## Rho GTPase-activating protein 31 (Arhgap31), Mus musculus

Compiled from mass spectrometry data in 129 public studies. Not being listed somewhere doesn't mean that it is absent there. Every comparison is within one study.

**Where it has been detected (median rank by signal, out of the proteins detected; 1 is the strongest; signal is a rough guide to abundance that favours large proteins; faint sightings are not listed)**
  liver sinusoidal endothelial cells — #620 of 6500 (1 study)
  liver endothelial cells — #720 of 4100 (1 study)
  heart left ventricle — #780 of 4700 (2 studies, 98 to 1500)
  cardiac outflow tract — #910 of 6200 (1 study)
  glomerular endothelial cells — #1000 of 4000 (1 study)
  thoracic aorta — #1700 of 7900 (1 study)
  B cells — #1600 of 6000 (1 study)
  glomeruli — #2000 of 9700 (1 study)
  Hoxb8-derived neutrophils — #1300 of 3900 (1 study)
  spinal cord macrophages — #2200 of 8400 (1 study)
  bEnd.3 cells — #1800 of 5300 (2 studies, 1500 to 2000)
  lung — #2000 of 6000 (16 studies, middle half 1500 to 2400)
  brain endothelial cells — #2000 of 5500 (3 studies, 1600 to 2600)
  ovary — #2400 of 7900 (1 study)
  kidney glomerulus — #2600 of 8800 (1 study)
  cardiac endothelial cells — #1400 of 2100 (1 study)
  heart — #2100 of 4800 (8 studies, middle half 470 to 2300)
  glomerulus — #2400 of 6300 (3 studies, 2100 to 3000)
  sciatic nerve — #2500 of 6400 (5 studies, 1500 to 3000)
  forebrain — #2800 of 7600 (1 study)
  pericytes — #2300 of 5000 (1 study)
  proximal colon — #2600 of 5900 (1 study)
  synovial fluid cells — #2000 of 3100 (1 study)
  blood myeloid cells — #2800 of 6000 (1 study)
  NIH-3T3 cells — #3200 of 6800 (1 study)
  fibroblasts — #3500 of 7900 (1 study)
  microglia — #3200 of 6700 (4 studies, 2800 to 5600)
  lung tumor — #3000 of 5500 (1 study)
  neocortex — #3000 of 5100 (1 study)
  bone marrow-derived macrophages — #3500 of 7100 (4 studies, 3000 to 5300)
  colon — #3900 of 8800 (1 study)
  left atrium — #3100 of 5500 (1 study)
  right atrium — #3100 of 5500 (2 studies, 2700 to 3600)
  dorsal root ganglion — #4200 of 8800 (2 studies, 4000 to 4300)
  brain — #3500 of 6200 (6 studies, 480 to 5800)
  immortalized bone marrow-derived macrophages — #3100 of 4400 (1 study)
  gonadal white adipocytes — #4100 of 7600 (1 study)
  cerebellum — #3600 of 6000 (2 studies, 3500 to 3800)
  embryonic fibroblasts — #4200 of 8000 (6 studies, 2900 to 5400)
  B16-F10 cells — #4100 of 7400 (1 study)
  hippocampal neurons — #4100 of 7300 (2 studies, 3700 to 4400)
  gonadal adipose tissue — #3800 of 6400 (1 study)
  brown adipose tissue — #3800 of 6300 (2 studies, 3000 to 4600)
  hippocampus — #3700 of 5800 (3 studies, 3200 to 3800)
  cortical neurons — #3800 of 6000 (1 study)
  MutuDC cells — #3900 of 6400 (1 study)
  Th2 cells — #4200 of 7200 (1 study)
  LLC cells — #3700 of 5500 (1 study)
  C2C12 cells — #4300 of 7200 (1 study)
  subcutaneous white adipose tissue — #4300 of 7100 (2 studies, 3800 to 4700)
  anterior presomitic mesoderm — #4400 of 7500 (1 study)
  bone marrow inflammatory monocytes — #4200 of 6700 (1 study)
  adipose tissue — #4200 of 6500 (1 study)
  cytotoxic T cells — #4200 of 6600 (1 study)
  γδT17 cells — #4100 of 6100 (1 study)
  kidney — #5400 of 11000 (1 study)
  somites — #4600 of 7500 (1 study)
  liver — #4400 of 6600 (3 studies, 2300 to 5200)
  subcutaneous adipose tissue — #5100 of 8700 (1 study)
  CD4+ T cells — #4600 of 7100 (3 studies, 4600 to 4800)
  posterior presomitic mesoderm — #4700 of 7400 (1 study)
  visceral adipose tissue — #5200 of 8700 (1 study)
  embryo head — #4800 of 7400 (1 study)
  spinal cord — #4700 of 6900 (1 study)
  IMG microglial cells — #5100 of 8300 (1 study)
  cultured microglia — #4800 of 7000 (1 study)
  spleen — #5600 of 8400 (2 studies, 5100 to 6000)

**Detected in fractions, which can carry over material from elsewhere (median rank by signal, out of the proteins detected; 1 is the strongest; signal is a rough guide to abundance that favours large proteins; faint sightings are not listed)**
  small intestinal epithelial cells, membranes — #1500 of 6400 (1 study)
  lung, nuclear extract — #1600 of 7400 (1 study)

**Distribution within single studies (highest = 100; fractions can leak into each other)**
  right atrium 100, left atrium 66, right ventricle 37, left ventricle 25
  glomerular endothelial cells 100, mesangial cells 12
  lung 100, subcutaneous white adipose tissue 47, heart 45, gonadal adipose tissue 44, down to large intestine 22
  sciatic nerve 100, dorsal root ganglion 48, paw skin 15

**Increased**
  FACS-sorted blood progenitor cells from mice; GATA-2 -77 enhancer mutant vs wild type: 1.8x (n=3)
  cytoplasmic fraction of bone marrow cells from INR leukemic mice co-cultured with bone marrow endothelial cells; Compound 27 Elovl1 inhibitor (5 days) vs vehicle: 1.5x (n=3)
  mouse embryonic stem cells (E14TG2a) differentiated towards epiblast-like cells; 24 h of epiblast-like cell induction vs untreated: 2.7x (n=4)
  mouse NIH-3T3 fibroblasts; valinomycin with oleic acid vs valinomycin alone: 83x (n=3)
  back skin of adult mice; imiquimod with vehicle gel vs vehicle gel only: 1.6x (n=6)
  spleen of C57BL/6J mice; 4 weeks vs 1 week of age: 2.8x (n=10)

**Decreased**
  primary B cells from mouse lymph nodes, activated in culture; LPS + IL-4 stimulation vs naive: 9.4x (n=3)
  heart tissue of mice; heterozygous Chchd10 mutant knock-in vs wild type: 1.9x (n=4)
  heart of young mice; cardiac-specific Cox10 knockout vs wild type: 1.7x (n=5)
  NP-40 soluble fraction of left ventricles of 14-17 week old mice; Rbm20 P635L knock-in vs wild type: 1.3x (n=6)
  immortalized bone-marrow-derived macrophages from mice; transfected Kdo2-lipid A (1 ng/mL, 24 h) vs untreated: quantified only in Untreated (n=3)
  lung tissue of mice; bleomycin-induced fibrosis at day 28 vs healthy day 0: 1.5x (n=4)
  lung tissue of mice; bleomycin vs saline, in Vcan heterozygous mice: 1.9x (n=3)
  mouse NIH-3T3 fibroblasts; valinomycin vs vehicle: 24x (n=3)
  primary hepatocytes isolated from liver of adult male C57BL/6NTac mice and 2D-cultured vs liver of adult male C57BL/6NTac mice; 24 h 2D culture of primary hepatocytes vs whole liver: quantified only in Liver (n=8)

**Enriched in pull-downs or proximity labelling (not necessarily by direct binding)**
  streptavidin pull-downs of biotinylated proteins from mouse im-PSC-C2 pancreatic fibroblasts; BirA*-ILK proximity labelling vs BirA* control: quantified only in ILK bait (n=3)
  streptavidin pull-downs of biotinylated proteins from mouse im-PSC-C2 pancreatic fibroblasts; BirA*-LPP proximity labelling vs BirA* alone: quantified only in LPP bait (n=3)
  streptavidin pull-downs of biotinylated proteins from mouse im-PSC-C2 pancreatic fibroblasts; BirA*-α-parvin proximity labelling vs BirA* control: quantified only in α-Parvin bait (n=3)
  streptavidin pull-downs of biotinylated proteins from mouse im-PSC-C2 pancreatic fibroblasts; BirA*-TRIP6 proximity labelling vs BirA* alone: quantified only in TRIP6 bait (n=3)

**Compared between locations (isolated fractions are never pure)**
  Mus musculus; brain capillary fraction vs whole brain lysate: 4.1x lower (n=4)
  Mus musculus; isolated brain endothelial cells vs full brain tissue: 200x higher (n=4)
  Mus musculus; dorsal spinal cord vs dorsal root ganglia: quantified only in DRG (n=6)
  Mus musculus; kidney vs brain: 1.3x lower (n=2)
  heart tissue of mice; left atrium vs left ventricle: 2.5x higher (n=3)
  Mus musculus nuclear extract; lung vs liver, ZT7: 9.7x higher (n=3)
  Mus musculus nuclear extract; lung vs liver, ZT10: 12x higher (n=3)
  Mus musculus; mesangial cells vs endothelial cells: 8.4x lower (n=5)
  Mus musculus; podocytes vs endothelial cells: quantified only in endothelial (n=5)
  heart tissue of mice; right atrium vs right ventricle: 2.7x higher (n=3)

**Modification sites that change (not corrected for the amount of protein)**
  S1055 phosphorylation (A6X8Z5): ULK1/ULK2 double knockout mouse embryonic fibroblasts; HBSS starvation (1 h) vs fed DMEM, in ULK1-re-expressing cells: 2.5x higher (n=5)
  S1093 phosphorylation (A6X8Z5): mouse 3T3-L1 adipocytes differentiated in culture; dexamethasone vs untreated, both insulin-stimulated: 2.2x lower (n=4)
  S1093 phosphorylation (A6X8Z5): mouse 3T3-L1 adipocytes differentiated in culture; TNF vs untreated, both insulin-stimulated: 3.3x higher (n=4)
  S1093 phosphorylation (A6X8Z5): mouse 3T3-L1 adipocytes differentiated in culture; TNF vs untreated, both unstimulated: 3.1x higher (n=4)
  S1163 phosphorylation (A6X8Z5): mouse 3T3-L1 adipocytes differentiated in culture; TNF vs untreated, both insulin-stimulated: 3.3x higher (n=4)
  S1163 phosphorylation (A6X8Z5): mouse 3T3-L1 adipocytes differentiated in culture; TNF vs untreated, both unstimulated: 2.9x higher (n=4)
  S1242 phosphorylation (A6X8Z5): hippocampus of adult male C57BL/6N mice; pilocarpine-induced status epilepticus vs mock treatment, both 24 h after, diazepam given to both: 1.6x higher (n=4)
  S1359 phosphorylation (A6X8Z5): quiescent primary lung fibroblasts from mice, grown to confluence in culture; 32 °C vs 37 °C, both in 350 mOsm/l medium: 1.5x higher (n=2)
  S272 phosphorylation (A6X8Z5): 3T3-L1 adipocytes differentiated in culture from fibroblasts; insulin stimulation vs no insulin, both untreated: 2.1x lower (n=4)
  S272 phosphorylation (A6X8Z5): mouse 3T3-L1 adipocytes differentiated in culture; dexamethasone vs untreated, both insulin-stimulated: 2.9x lower (n=4)
  S272 phosphorylation (A6X8Z5): mouse 3T3-L1 adipocytes differentiated in culture; TNF vs untreated, both insulin-stimulated: 2.4x higher (n=4)
  S272 phosphorylation (A6X8Z5): mouse 3T3-L1 adipocytes differentiated in culture; dexamethasone vs untreated, both unstimulated: 2.6x lower (n=4)
  S272 phosphorylation (A6X8Z5): mouse 3T3-L1 adipocytes differentiated in culture; TNF vs untreated, both unstimulated: 2x higher (n=4)
  S343 phosphorylation (A6X8Z5): mouse 3T3-L1 adipocytes differentiated in culture; TNF vs untreated, both insulin-stimulated: 2x higher (n=4)
  S343 phosphorylation (A6X8Z5): mouse 3T3-L1 adipocytes differentiated in culture; TNF vs untreated, both unstimulated: 2x higher (n=4)
  S349 phosphorylation (A6X8Z5): mouse 3T3-L1 adipocytes differentiated in culture; dexamethasone vs untreated, both insulin-stimulated: 3.3x lower (n=4)
  S765 phosphorylation (A6X8Z5): mouse 3T3-L1 adipocytes differentiated in culture; dexamethasone vs untreated, both insulin-stimulated: 2.9x lower (n=4)
  S765 phosphorylation (A6X8Z5): mouse 3T3-L1 adipocytes differentiated in culture; TNF vs untreated, both insulin-stimulated: 3.4x higher (n=4)
  S765 phosphorylation (A6X8Z5): mouse 3T3-L1 adipocytes differentiated in culture; dexamethasone vs untreated, both unstimulated: 3.4x lower (n=4)
  S765 phosphorylation (A6X8Z5): mouse 3T3-L1 adipocytes differentiated in culture; TNF vs untreated, both unstimulated: 3.5x higher (n=4)
  S765 phosphorylation (A6X8Z5): mouse NIH3T3 cell clones stably expressing human Erk1; BVD-523 vs no inhibitor, Erk1 R84S, day 3: 2.6x higher (n=3)
  S800 phosphorylation (A6X8Z5): ULK1/ULK2 double knockout mouse embryonic fibroblasts; HBSS starvation (1 h) vs fed DMEM, in ULK1-re-expressing cells: 2x lower (n=5)
  S829 phosphorylation (A6X8Z5): mouse NIH3T3 cell clones stably expressing human Erk1; day 3 vs day 1 after plating, wild-type Erk1: 2.6x lower (n=3)
  S850 phosphorylation (A6X8Z5): mouse 3T3-L1 adipocytes differentiated in culture; dexamethasone vs untreated, both insulin-stimulated: 4.3x lower (n=4)
  S850 phosphorylation (A6X8Z5): mouse 3T3-L1 adipocytes differentiated in culture; TNF vs untreated, both insulin-stimulated: 3x higher (n=4)
  S850 phosphorylation (A6X8Z5): mouse 3T3-L1 adipocytes differentiated in culture; dexamethasone vs untreated, both unstimulated: 2.7x lower (n=4)
  S850 phosphorylation (A6X8Z5): mouse 3T3-L1 adipocytes differentiated in culture; TNF vs untreated, both unstimulated: 2.7x higher (n=4)
  T666 phosphorylation (A6X8Z5): mouse 3T3-L1 adipocytes differentiated in culture; TNF vs untreated, both insulin-stimulated: 3x higher (n=4)
  T666 phosphorylation (A6X8Z5): mouse 3T3-L1 adipocytes differentiated in culture; TNF vs untreated, both unstimulated: 3.5x higher (n=4)
  T852 phosphorylation (A6X8Z5): mouse 3T3-L1 adipocytes differentiated in culture; dexamethasone vs untreated, both unstimulated: 2.4x lower (n=4)